**Arl13b-TurboID cilia proximity labelling compared with wild type in mouse brain**

TurboID is a fast biotin ligase. Fused to the ciliary membrane GTPase Arl13b, it biotinylates proteins in and around primary cilia. Biotinylated proteins from adult mouse brain were purified with streptavidin and compared with pull-downs from wild-type brains that lack the ligase.

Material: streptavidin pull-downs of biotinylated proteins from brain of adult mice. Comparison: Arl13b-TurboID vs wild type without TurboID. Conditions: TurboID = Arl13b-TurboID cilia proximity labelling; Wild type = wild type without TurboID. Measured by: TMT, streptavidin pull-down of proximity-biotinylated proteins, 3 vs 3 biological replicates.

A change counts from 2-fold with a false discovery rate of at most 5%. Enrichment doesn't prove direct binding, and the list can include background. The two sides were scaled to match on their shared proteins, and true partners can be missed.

Of 1178 proteins tested, 4 were enriched.

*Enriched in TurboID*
* Crym – Ketimine reductase mu-crystallin [6.2-fold]
* Myo6 – Unconventional myosin-VI [6.2-fold]
* Ift172 – Intraflagellar transport protein 172 homolog [3.7-fold]
* Neo1 – Neogenin [3.6-fold]

A handful of proteins stand out from background. One is the intraflagellar transport protein Ift172, a core part of the machinery that moves cargo along cilia. The others are the myosin motor Myo6, the guidance receptor neogenin and mu-crystallin.